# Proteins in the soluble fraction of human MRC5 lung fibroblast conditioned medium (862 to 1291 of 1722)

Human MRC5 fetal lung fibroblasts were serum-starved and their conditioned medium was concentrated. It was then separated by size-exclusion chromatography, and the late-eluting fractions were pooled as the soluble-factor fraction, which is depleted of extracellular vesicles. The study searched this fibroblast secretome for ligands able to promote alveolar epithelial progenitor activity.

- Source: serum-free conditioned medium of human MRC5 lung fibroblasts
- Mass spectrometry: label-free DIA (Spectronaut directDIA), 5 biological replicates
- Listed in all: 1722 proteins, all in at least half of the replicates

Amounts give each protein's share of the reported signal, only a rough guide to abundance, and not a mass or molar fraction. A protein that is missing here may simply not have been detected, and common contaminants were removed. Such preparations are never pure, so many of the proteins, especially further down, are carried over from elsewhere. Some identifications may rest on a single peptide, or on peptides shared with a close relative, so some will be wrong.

COPS6: 79 ppm, annotated in: nucleus and cytoplasm; CUL1: 79 ppm; SERPINA3: 79 ppm, annotated in: secreted; DBI: 79 ppm, annotated in: endoplasmic reticulum and Golgi; HSD17B4: 79 ppm, annotated in: peroxisome; COL18A1: 78 ppm, annotated in: secreted and extracellular space; SNX2: 78 ppm, annotated in: early endosome membrane and cell projection; HYOU1: 78 ppm, annotated in: endoplasmic reticulum; RPS26: 77 ppm, annotated in: cytoplasm and cytosol; SF3A2: 77 ppm, annotated in: nucleus; UROD: 77 ppm, annotated in: cytoplasm and cytosol; SSRP1: 77 ppm, annotated in: nucleus and nucleolus; ANP32B: 77 ppm, annotated in: nucleus and cytoplasm; GOT2: 76 ppm, annotated in: mitochondrion and cell membrane; CBR1: 76 ppm, annotated in: cytoplasm; GNAI2: 76 ppm, found in 4 of 5, annotated in: cytoplasm and cytoskeleton; ESD: 76 ppm, annotated in: cytoplasm and cytoplasmic vesicle; TFPI: 75 ppm, found in 4 of 5, annotated in: secreted and microsome membrane; MXRA8: 75 ppm, annotated in: cell membrane and cell junction; TMEM132A: 75 ppm, annotated in: Golgi and endoplasmic reticulum; EEF1B2: 75 ppm; IDE: 75 ppm, annotated in: cytoplasm and cytosol; AKR1C3: 75 ppm, annotated in: cytoplasm; APEX1: 75 ppm, found in 4 of 5, annotated in: nucleus and nucleolus.
ACAA2: 75 ppm, annotated in: mitochondrion; DBNL: 74 ppm, found in 4 of 5, annotated in: cytoplasm and cytoskeleton; RPS8: 74 ppm, annotated in: cytoplasm and membrane; NUCB2: 74 ppm, annotated in: Golgi and membrane; CCBE1: 74 ppm, annotated in: secreted; RFC5: 74 ppm, found in 4 of 5, annotated in: nucleus; SORD: 74 ppm, annotated in: mitochondrion and cell projection; PSPH: 73 ppm, annotated in: cytoplasm and cytosol; PRPS1: 73 ppm; SCFD1: 72 ppm, annotated in: cytoplasm and endoplasmic reticulum; MAPRE1: 72 ppm, annotated in: cytoplasm and cytoskeleton; NAGK: 72 ppm; PGM2: 71 ppm, annotated in: cytoplasm and cytosol; ACO2: 71 ppm, annotated in: mitochondrion; TUBA4A: 71 ppm, annotated in: cytoplasm and cytoskeleton; TPM2: 71 ppm, annotated in: cytoplasm and cytoskeleton; NAA15: 71 ppm, annotated in: cytoplasm and nucleus; INHBA: 70 ppm, annotated in: secreted; PURB: 70 ppm, annotated in: nucleus; CLEC3B: 70 ppm, found in 3 of 5, annotated in: secreted; PSMC3: 69 ppm, annotated in: cytoplasm and nucleus; SLC25A10: 69 ppm, found in 4 of 5, annotated in: mitochondrion; PRMT5: 69 ppm, annotated in: cytoplasm and nucleus; PDIA6: 69 ppm, annotated in: endoplasmic reticulum and cell membrane.
CFL2: 69 ppm, found in 4 of 5, annotated in: nucleus and cytoplasm; VPS29: 69 ppm, annotated in: cytoplasm and membrane; IMPDH2: 69 ppm, annotated in: cytoplasm and nucleus; TIMM44: 68 ppm, found in 4 of 5, annotated in: mitochondrion; EPRS1: 68 ppm, annotated in: cytoplasm and cytosol; NUTF2: 68 ppm, annotated in: cytoplasm and cytosol; RPL5: 68 ppm, annotated in: cytoplasm and nucleus; PPME1: 67 ppm; REXO2: 67 ppm, annotated in: mitochondrion and cytoplasm; PROCR: 67 ppm, annotated in: membrane; LRRC40: 67 ppm, found in 3 of 5; LOX: 67 ppm, annotated in: secreted and extracellular space; SAE1: 67 ppm, annotated in: nucleus; CKB: 67 ppm, annotated in: cytoplasm and cytosol; PSMC2: 67 ppm, annotated in: cytoplasm; ARPC5L: 66 ppm, annotated in: cytoplasm and cytoskeleton; PSMD1: 66 ppm; NUMA1: 66 ppm, annotated in: nucleus and nucleoplasm; IMPA1: 66 ppm, annotated in: cytoplasm; NAE1: 65 ppm, annotated in: cell membrane; PPP2R5D: 65 ppm, annotated in: cytoplasm and nucleus; CDH13: 65 ppm, annotated in: cell membrane and cytoplasm; PTPRK: 65 ppm, annotated in: cell junction and adherens junction; LUC7L2: 65 ppm, found in 4 of 5, annotated in: nucleus and nucleoplasm.
DPP4: 65 ppm, annotated in: secreted and cell membrane; ECHS1: 64 ppm, annotated in: mitochondrion; ELOB: 64 ppm, found in 4 of 5, annotated in: nucleus; PPIE: 63 ppm, annotated in: nucleus; IL1RAP: 63 ppm, annotated in: cell membrane and secreted; GLRX3: 63 ppm, annotated in: cytoplasm and cytosol; TPR: 63 ppm, annotated in: nucleus and nuclear pore complex; CUL3: 63 ppm, annotated in: nucleus and Golgi; SNRPGP15/SNRPG: 63 ppm, found in 4 of 5, annotated in: nucleus; RPL15: 63 ppm, annotated in: cytoplasm; MINPP1: 63 ppm, annotated in: endoplasmic reticulum and secreted; RTCB: 63 ppm, annotated in: nucleus and cytoplasm; SRPK2/SRPK1/SRPK3: 62 ppm, found in 4 of 5, annotated in: cytoplasm and nucleus; CYFIP1: 62 ppm, annotated in: cytoplasm and perinuclear region; PTPRG: 62 ppm, annotated in: membrane; RPL17: 62 ppm, annotated in: cytoplasm; ISYNA1: 62 ppm, annotated in: cytoplasm; G3BP2: 62 ppm, found in 4 of 5, annotated in: cytoplasm and stress granule; ABCE1: 62 ppm, annotated in: cytoplasm and mitochondrion; HSD17B10: 61 ppm, annotated in: mitochondrion; GCLC: 61 ppm; CCAR2: 61 ppm, annotated in: nucleus and cytoplasm; ERO1A: 61 ppm, annotated in: endoplasmic reticulum and Golgi; EEF1D: 61 ppm, annotated in: nucleus.
ASNS: 61 ppm; TSPAN4: 61 ppm, annotated in: cell membrane; GRID2: 61 ppm, annotated in: postsynaptic cell membrane; PCDH18: 61 ppm, annotated in: cell membrane; SKP1: 61 ppm; BAG2: 61 ppm; USP7: 61 ppm, annotated in: nucleus and cytoplasm; CNTN1: 61 ppm, annotated in: cell membrane; SEMA4B: 60 ppm, annotated in: membrane; GNB1: 60 ppm; STAT1: 60 ppm, annotated in: cytoplasm and nucleus; NMT1: 60 ppm, annotated in: cytoplasm and cytosol; SEC31A: 60 ppm, annotated in: cytoplasm and cytoplasmic vesicle; NXN: 60 ppm, annotated in: cytoplasm and cytosol; ABRAXAS2: 59 ppm, found in 4 of 5, annotated in: cytoplasm and nucleus; PDGFD: 59 ppm, annotated in: secreted; HSPH1: 59 ppm, annotated in: cytoplasm; BASP1: 59 ppm, annotated in: cell membrane and cell projection; MYO1C: 59 ppm, found in 4 of 5, annotated in: cytoplasm and nucleus; RPS23: 59 ppm, annotated in: cytoplasm and cytosol; METAP2: 59 ppm, found in 3 of 5, annotated in: cytoplasm; EHD1: 59 ppm, annotated in: recycling endosome membrane and early endosome membrane; EIF3F: 59 ppm, annotated in: cytoplasm; ACAT2: 59 ppm, found in 4 of 5, annotated in: cytoplasm and cytosol.
HPRT1: 59 ppm, annotated in: cytoplasm; PPA1: 59 ppm, found in 4 of 5, annotated in: cytoplasm; DROSHA: 59 ppm, annotated in: nucleus and nucleolus; MYH10: 58 ppm, annotated in: cell projection and lamellipodium; ACADVL: 58 ppm, annotated in: mitochondrion; RAB10: 58 ppm, annotated in: cytoplasmic vesicle membrane and Golgi; MACF1: 58 ppm, annotated in: cytoplasm and cytoskeleton; CUL2: 58 ppm, annotated in: nucleus; UBE2N: 58 ppm, annotated in: nucleus and cytoplasm; DDAH1: 58 ppm; ITGB1: 58 ppm, annotated in: cell membrane and cell projection; NCAM1: 58 ppm, annotated in: cell membrane and secreted; PACSIN2: 58 ppm, annotated in: cytoplasm and cytoskeleton; RPS3A: 58 ppm, annotated in: cytoplasm and nucleus; MOXD1: 58 ppm, annotated in: endoplasmic reticulum; DYNC1H1: 58 ppm, annotated in: cytoplasm and cytoskeleton; ELOC: 57 ppm, annotated in: nucleus; LRRC59: 57 ppm, found in 3 of 5, annotated in: microsome membrane and endoplasmic reticulum; DDX1: 57 ppm, annotated in: nucleus and cytoplasm; MTREX: 57 ppm, annotated in: nucleus and nucleoplasm; CYCS: 57 ppm, annotated in: mitochondrion; RPS28: 57 ppm, found in 3 of 5, annotated in: cytoplasm and cytosol; SNRPA: 57 ppm, found in 4 of 5, annotated in: nucleus; CLSTN3: 57 ppm, annotated in: postsynaptic cell membrane and endoplasmic reticulum.
ME2: 57 ppm, annotated in: mitochondrion; DDB2: 57 ppm, found in 4 of 5, annotated in: nucleus and chromosome; QARS1: 57 ppm, found in 4 of 5, annotated in: cytoplasm and cytosol; UQCRC1: 57 ppm, found in 4 of 5, annotated in: mitochondrion; CPNE1: 56 ppm, annotated in: nucleus and cytoplasm; CD9: 56 ppm, annotated in: cell membrane and membrane; RPS25: 56 ppm, annotated in: cytoplasm; ANP32E: 56 ppm, found in 4 of 5, annotated in: cytoplasm and nucleus; FASN: 56 ppm, annotated in: cytoplasm and melanosome; DECR1: 56 ppm, annotated in: mitochondrion; TXNDC5: 56 ppm, annotated in: endoplasmic reticulum; PNP: 56 ppm, annotated in: cytoplasm; LAMP1: 55 ppm, annotated in: lysosome and endosome membrane; CD99: 55 ppm, annotated in: membrane; PCK2: 55 ppm, annotated in: mitochondrion; TFPI2: 55 ppm, found in 4 of 5, annotated in: secreted; SNX6: 55 ppm, annotated in: early endosome and early endosome membrane; ICAM1: 55 ppm, found in 3 of 5, annotated in: membrane; BZW1: 55 ppm; ETF1: 55 ppm, annotated in: cytoplasm; XPO7: 55 ppm, annotated in: cytoplasm and nucleus; LAMP2: 55 ppm, annotated in: lysosome and endosome membrane; LMAN2: 54 ppm, annotated in: endoplasmic reticulum and Golgi; SF3A1: 54 ppm, found in 4 of 5, annotated in: nucleus.
PCBP1: 54 ppm, annotated in: nucleus and cytoplasm; PDCD6: 54 ppm, annotated in: endoplasmic reticulum and cytoplasmic vesicle; MCM6: 54 ppm, annotated in: nucleus and chromosome; CUL5: 54 ppm, annotated in: nucleus; AP1S2/AP1S1/AP1S3: 53 ppm, found in 4 of 5, annotated in: Golgi and cytoplasmic vesicle membrane; GSPT1: 53 ppm; NIPSNAP3A: 53 ppm, annotated in: cytoplasm and cytosol; EIF4G1: 53 ppm, found in 4 of 5, annotated in: cytoplasm and nucleus; PLCB3: 53 ppm, annotated in: cytoplasm and membrane; ALDH1L1: 53 ppm, annotated in: cytoplasm and cytosol; THOP1: 53 ppm, annotated in: cytoplasm; TBCB: 53 ppm, annotated in: cytoplasm and cytoskeleton; PCMT1: 53 ppm, found in 4 of 5, annotated in: cytoplasm and cytosol; RAB14: 53 ppm, found in 4 of 5, annotated in: recycling endosome and early endosome membrane; RSU1: 52 ppm; TXN: 52 ppm, annotated in: nucleus and cytoplasm; RPS14: 52 ppm, annotated in: cytoplasm and nucleus; CANX: 52 ppm, annotated in: endoplasmic reticulum and mitochondrion; DNAJB11: 52 ppm, annotated in: endoplasmic reticulum; PPM1F: 52 ppm; RCC2: 52 ppm, annotated in: nucleus and nucleolus; SART3: 51 ppm, annotated in: nucleus and nucleoplasm; NSDHL: 51 ppm, found in 3 of 5, annotated in: endoplasmic reticulum and lipid droplet; FLOT1: 51 ppm, found in 4 of 5, annotated in: cell membrane and endosome.
PPT1: 51 ppm, found in 4 of 5, annotated in: lysosome and secreted; COL7A1: 51 ppm, found in 4 of 5, annotated in: secreted and extracellular space; PPP1CA: 51 ppm, annotated in: cytoplasm and nucleus; SEC13: 51 ppm, annotated in: cytoplasmic vesicle and copii-coated vesicle membrane; HEBP2: 51 ppm, annotated in: cytoplasm and mitochondrion; NT5C2: 51 ppm, annotated in: cytoplasm and cytosol; APRT: 51 ppm, annotated in: cytoplasm; H1-2: 51 ppm, found in 4 of 5, annotated in: nucleus and chromosome; DNPEP: 50 ppm, annotated in: cytoplasm; MAT1A: 50 ppm, found in 4 of 5; FTL: 50 ppm, annotated in: cytoplasmic vesicle and autophagosome; MBTPS1: 50 ppm, annotated in: endoplasmic reticulum and Golgi; H1-4: 50 ppm, found in 4 of 5, annotated in: nucleus and chromosome; C1QTNF5: 50 ppm, found in 4 of 5, annotated in: secreted; ANXA11: 50 ppm, found in 3 of 5, annotated in: cytoplasm and melanosome; KPNA1: 50 ppm, annotated in: cytoplasm and nucleus; UCHL3: 50 ppm, annotated in: cytoplasm; TSNAX: 50 ppm, annotated in: cytoplasm and perinuclear region; PRDX5: 50 ppm, annotated in: mitochondrion and cytoplasm; CTSA: 50 ppm, annotated in: lysosome; HNRNPUL2: 49 ppm, annotated in: nucleus; EIF3J: 49 ppm, found in 4 of 5, annotated in: cytoplasm; RPL30: 49 ppm, found in 4 of 5, annotated in: cytoplasm; COPS7B: 49 ppm, annotated in: cytoplasm and nucleus.
SEMA3A: 49 ppm, annotated in: secreted; FAF1: 49 ppm, found in 4 of 5, annotated in: nucleus; CSDE1: 48 ppm, annotated in: cytoplasm and stress granule; HNRNPL: 48 ppm, annotated in: nucleus and nucleoplasm; DNM1L: 48 ppm, annotated in: cytoplasm and cytosol; GUSB: 48 ppm, annotated in: lysosome; CD59: 48 ppm, annotated in: cell membrane and secreted; ELAVL1: 48 ppm, annotated in: cytoplasm and nucleus; SERBP1: 48 ppm, found in 4 of 5, annotated in: cytoplasm and nucleus; PTGES3: 48 ppm, annotated in: cytoplasm; TWF2: 48 ppm, found in 3 of 5, annotated in: cytoplasm and cytoskeleton; SRGN: 48 ppm, found in 4 of 5, annotated in: cytoplasmic granule and cytolytic granule; GFUS: 48 ppm; ITGA5: 48 ppm, annotated in: cell membrane and cell junction; LASP1: 48 ppm, found in 4 of 5, annotated in: cytoplasm and cell cortex; TPT1: 48 ppm, annotated in: cytoplasm; ARF5: 47 ppm, found in 4 of 5, annotated in: Golgi and cytoplasm; GART: 47 ppm; BUB3: 47 ppm, annotated in: nucleus and chromosome; CTSZ: 47 ppm, found in 4 of 5, annotated in: lysosome; LCAT: 47 ppm, found in 3 of 5, annotated in: secreted; API5: 47 ppm, annotated in: nucleus and cytoplasm; EIF5B: 47 ppm, found in 4 of 5, annotated in: cytoplasm; S100A4: 47 ppm, annotated in: secreted and nucleus.
PKD1L3: 47 ppm, found in 4 of 5, annotated in: cell membrane; EIF5: 46 ppm, annotated in: cytoplasm; SDHA: 46 ppm, found in 4 of 5, annotated in: mitochondrion; MXRA5: 46 ppm, annotated in: secreted; GET3: 46 ppm, annotated in: cytoplasm and endoplasmic reticulum; PCBD1: 46 ppm, found in 4 of 5, annotated in: cytoplasm and nucleus; RPS19: 46 ppm, found in 4 of 5, annotated in: cytoplasm and nucleus; ECI1: 46 ppm, found in 4 of 5, annotated in: mitochondrion; PSMC6: 46 ppm, annotated in: cytoplasm and nucleus; HIP1: 46 ppm, found in 3 of 5, annotated in: cytoplasm and nucleus; SFPQ: 46 ppm, annotated in: nucleus and cytoplasm; PSMC1: 46 ppm, annotated in: cytoplasm and nucleus; RAB1B: 46 ppm, annotated in: cytoplasm and membrane; ENPP2: 45 ppm, annotated in: secreted; RPL7A: 45 ppm, found in 4 of 5, annotated in: cytoplasm; PFKP: 45 ppm, annotated in: cytoplasm; IDH2: 45 ppm, annotated in: mitochondrion; NLN: 45 ppm, annotated in: mitochondrion and cytoplasm; MRTO4: 45 ppm, found in 3 of 5, annotated in: nucleus and nucleolus; TRNT1: 45 ppm, found in 3 of 5, annotated in: mitochondrion and cytoplasm; CALD1: 45 ppm, annotated in: cytoplasm and cytoskeleton; RPS6: 45 ppm, annotated in: cytoplasm and nucleus; PAIP1: 45 ppm, annotated in: cytoplasm; SMPD1: 45 ppm, annotated in: lysosome and lipid droplet.
RPS5: 45 ppm, annotated in: cytoplasm and nucleus; SLX9: 45 ppm, found in 3 of 5, annotated in: nucleus and nucleolus; CNN3: 45 ppm; RPS12: 45 ppm, annotated in: cytoplasm and nucleus; PSMC4: 45 ppm, annotated in: cytoplasm and nucleus; TRIP10: 45 ppm, annotated in: cytoplasm and cytoskeleton; PARP1: 45 ppm, annotated in: chromosome and nucleus; LMNB1: 45 ppm, annotated in: nucleus; RAB7A: 44 ppm, annotated in: cytoplasmic vesicle and phagosome membrane; OGA: 44 ppm, annotated in: nucleus and cytoplasm; WDR5: 44 ppm, found in 4 of 5, annotated in: nucleus; TXNL1: 44 ppm, annotated in: cytoplasm and nucleus; NUDT21: 44 ppm, found in 4 of 5, annotated in: nucleus and cytoplasm; NRBP1: 44 ppm, annotated in: cytoplasm and cell cortex; KCTD12: 44 ppm, annotated in: presynaptic cell membrane and postsynaptic cell membrane; CPN1: 44 ppm, annotated in: secreted and extracellular space; VAT1L: 44 ppm; ADD1: 44 ppm, annotated in: cytoplasm and cytoskeleton; TRAP1: 44 ppm, annotated in: mitochondrion; TLN2: 44 ppm, found in 4 of 5, annotated in: cytoplasm and cell junction; RPL27: 43 ppm, found in 4 of 5, annotated in: cytoplasm and cytosol; RPL13A: 43 ppm, annotated in: cytoplasm; SNRNP200: 43 ppm, found in 4 of 5, annotated in: nucleus; DNAJA2: 43 ppm, found in 4 of 5, annotated in: membrane.
CSTF3: 43 ppm, found in 4 of 5, annotated in: nucleus; MACROH2A1: 43 ppm, annotated in: nucleus and chromosome; CTNNB1: 43 ppm, annotated in: cytoplasm and nucleus; ANXA6: 43 ppm, annotated in: cytoplasm and melanosome; KPNA4: 43 ppm, annotated in: cytoplasm and nucleus; SHBG: 43 ppm, annotated in: secreted; RPL22: 43 ppm, found in 4 of 5, annotated in: cytoplasm; CTSF: 42 ppm, annotated in: lysosome; RECK: 42 ppm, annotated in: cell membrane; PAFAH1B2: 42 ppm, annotated in: cytoplasm; EXOSC4: 42 ppm, found in 4 of 5, annotated in: cytoplasm and nucleus; HMGB1: 42 ppm, found in 4 of 5, annotated in: nucleus and chromosome; BSG: 42 ppm, annotated in: melanosome and cell membrane; PTMS: 42 ppm, found in 3 of 5; NANS: 42 ppm; LRPPRC: 42 ppm, found in 4 of 5, annotated in: mitochondrion and nucleus; THY1: 42 ppm, found in 4 of 5, annotated in: cell membrane; RPL13: 42 ppm, annotated in: cytoplasm; ALDH18A1: 42 ppm, annotated in: mitochondrion; FAM20C: 42 ppm, annotated in: Golgi and secreted; NSUN2: 41 ppm, annotated in: nucleus and nucleolus; GFPT1: 41 ppm; TSPAN6: 41 ppm, annotated in: membrane; ILK: 41 ppm, annotated in: cell junction and focal adhesion.
MAN2B2: 41 ppm, annotated in: secreted; PLSCR3: 41 ppm, annotated in: mitochondrion and nucleus; PSME3: 41 ppm, annotated in: nucleus and cytoplasm; ACHE: 41 ppm, annotated in: synapse and secreted; CHORDC1: 41 ppm; EGFR: 41 ppm, annotated in: cell membrane and endoplasmic reticulum; HSPBP1: 41 ppm; PARVA: 41 ppm, annotated in: cell junction and focal adhesion; CRIM1: 41 ppm, annotated in: secreted and cell membrane; SNRNP70: 41 ppm, annotated in: nucleus and nucleoplasm; ARF4: 41 ppm, annotated in: Golgi and membrane; FNTA: 41 ppm; ST13: 41 ppm, annotated in: cytoplasm; SPAG9: 40 ppm, found in 4 of 5, annotated in: cytoplasm and perinuclear region; EIF3K: 40 ppm, found in 4 of 5, annotated in: nucleus and cytoplasm; HDAC2: 40 ppm, annotated in: nucleus and cytoplasm; PRKAR2A: 40 ppm, annotated in: cytoplasm and cell membrane; ADPRS: 40 ppm, found in 4 of 5, annotated in: nucleus and cytoplasm; ITGA3: 40 ppm, annotated in: cell membrane and cell projection; TBCD: 40 ppm, found in 4 of 5, annotated in: cell junction and tight junction; HMGCL: 40 ppm, annotated in: mitochondrion and peroxisome; GNMT: 40 ppm, found in 3 of 5, annotated in: cytoplasm; ETFA: 40 ppm, found in 4 of 5, annotated in: mitochondrion; RUVBL1: 40 ppm, annotated in: nucleus and nucleoplasm.
QSOX2: 39 ppm, annotated in: membrane and secreted; AK1: 39 ppm, found in 4 of 5, annotated in: cytoplasm; UBE2K: 39 ppm, found in 4 of 5, annotated in: cytoplasm; FARSB: 39 ppm, annotated in: cytoplasm; MVP: 39 ppm, found in 3 of 5, annotated in: cytoplasm and nucleus; VARS1: 39 ppm; PTPA: 38 ppm, found in 4 of 5, annotated in: cytoplasm and nucleus; RAB2A: 38 ppm, annotated in: endoplasmic reticulum and melanosome; CAVIN1: 38 ppm, found in 4 of 5, annotated in: membrane and caveola; RPL6: 38 ppm, annotated in: cytoplasm and cytosol; ETFB: 38 ppm, found in 4 of 5, annotated in: mitochondrion; RPL18A: 38 ppm, found in 4 of 5, annotated in: cytoplasm; EIF3H: 37 ppm, annotated in: cytoplasm; TP53I3: 37 ppm; AHSA1: 37 ppm, found in 4 of 5, annotated in: cytoplasm and cytosol; LDLR: 37 ppm, annotated in: cell membrane and membrane; POLR2H: 37 ppm, annotated in: nucleus and nucleolus; PFKL: 37 ppm, annotated in: cytoplasm; NPC2: 37 ppm, found in 4 of 5, annotated in: secreted and endoplasmic reticulum; ACP1: 37 ppm, annotated in: cytoplasm; GRHPR: 37 ppm, found in 4 of 5; CTBP2/CTBP1: 37 ppm, found in 4 of 5, annotated in: nucleus and synapse; RPL36: 37 ppm, annotated in: cytoplasm and cytosol; TUBA1C: 37 ppm, annotated in: cytoplasm and cytoskeleton.
KLC1: 36 ppm, annotated in: cell projection and growth cone; HNRNPDL: 36 ppm, found in 4 of 5, annotated in: nucleus and cytoplasm; RPL10: 36 ppm, annotated in: cytoplasm; PSMD3: 36 ppm; RIDA: 36 ppm, found in 3 of 5, annotated in: cytoplasm and nucleus; SGTA: 36 ppm, annotated in: cytoplasm and nucleus; TPP2: 36 ppm, annotated in: cytoplasm and nucleus; PPP5C: 36 ppm, annotated in: nucleus and cytoplasm; NLGN2: 36 ppm, annotated in: cell membrane and postsynaptic cell membrane; OGDH: 36 ppm, annotated in: mitochondrion and nucleus; ITM2B: 36 ppm, annotated in: Golgi and cell membrane; DYNC1I2: 36 ppm, annotated in: cytoplasm and cytoskeleton; HLA-B: 36 ppm, found in 4 of 5, annotated in: cell membrane and endoplasmic reticulum; SEC24D: 36 ppm, annotated in: cytoplasmic vesicle and copii-coated vesicle membrane; IAH1: 35 ppm; PMPCA: 35 ppm, annotated in: mitochondrion; MAGOHB: 35 ppm, annotated in: nucleus; COPE: 35 ppm, found in 4 of 5, annotated in: cytoplasm and Golgi; ARHGAP17: 35 ppm, found in 4 of 5, annotated in: membrane and cytoplasm; CARM1: 35 ppm, annotated in: nucleus and cytoplasm; MAP3K20: 35 ppm, annotated in: cytoplasm and nucleus; RPS9: 35 ppm, annotated in: cytoplasm and nucleus; CMPK1: 35 ppm, annotated in: nucleus and cytoplasm; KTN1: 35 ppm, found in 4 of 5, annotated in: endoplasmic reticulum.
MOV10: 34 ppm, found in 4 of 5, annotated in: cytoplasm and p-body; PHB1: 34 ppm, found in 4 of 5, annotated in: mitochondrion and nucleus; DHX15: 34 ppm, found in 4 of 5, annotated in: nucleus and nucleolus; TGM2: 34 ppm, found in 4 of 5, annotated in: cytoplasm and cytosol; LRRC17: 34 ppm, found in 4 of 5, annotated in: secreted and extracellular space; CRYZ: 34 ppm, annotated in: cytoplasm; ADRM1: 34 ppm, annotated in: cytoplasm and nucleus; HNRNPU: 34 ppm, annotated in: nucleus and chromosome; NT5DC1: 34 ppm, found in 4 of 5; SRRT: 34 ppm, found in 4 of 5, annotated in: nucleus and nucleoplasm; KPNA6: 34 ppm; CTNNA1: 34 ppm, annotated in: cytoplasm and cytoskeleton; COL8A1: 33 ppm, annotated in: secreted and extracellular space; ADAMTS8: 33 ppm, annotated in: secreted and extracellular space; VBP1: 33 ppm, annotated in: cytoplasm and nucleus; MGAT1: 33 ppm, annotated in: Golgi and cytoplasm; EIF4E: 33 ppm, found in 4 of 5, annotated in: cytoplasm and p-body; ADH1C: 33 ppm, found in 3 of 5, annotated in: cytoplasm; IGFALS: 33 ppm, annotated in: secreted and extracellular space; NECTIN2: 33 ppm, found in 4 of 5, annotated in: cell membrane; RPL9: 33 ppm, found in 4 of 5, annotated in: cytoplasm; DCTN1: 33 ppm, annotated in: cytoplasm and cytoskeleton; GCLM: 32 ppm; XRN2: 32 ppm, found in 4 of 5, annotated in: nucleus and nucleolus.
NONO: 32 ppm, annotated in: nucleus and nucleolus; HNRNPH3: 32 ppm, found in 4 of 5, annotated in: nucleus; DDX3X: 32 ppm, found in 4 of 5, annotated in: cell membrane and nucleus; C11orf54: 32 ppm, annotated in: nucleus and cytoplasm; PSMD12: 32 ppm; PPIC: 32 ppm, annotated in: cytoplasm; DIAPH1: 32 ppm, found in 4 of 5, annotated in: cell membrane and cell projection; B2M: 32 ppm, annotated in: secreted and cell surface; DCPS: 32 ppm, annotated in: cytoplasm and nucleus; ACTL6A: 31 ppm, annotated in: nucleus; PURA: 31 ppm, found in 4 of 5, annotated in: nucleus; UBE2I: 31 ppm, annotated in: nucleus and cytoplasm; MCAM: 31 ppm, annotated in: membrane; MT2A: 31 ppm; G3BP1: 31 ppm, annotated in: cytoplasm and cytosol; HNRNPD: 31 ppm, annotated in: nucleus and cytoplasm; AGL: 31 ppm, found in 4 of 5, annotated in: cytoplasm; GRN: 31 ppm, found in 4 of 5, annotated in: secreted and lysosome; EHHADH: 31 ppm, found in 3 of 5, annotated in: peroxisome; PYCR1: 31 ppm, found in 4 of 5, annotated in: mitochondrion; USP9X: 31 ppm, annotated in: cytoplasm and cytosol; COL14A1: 31 ppm, found in 3 of 5, annotated in: secreted and extracellular space.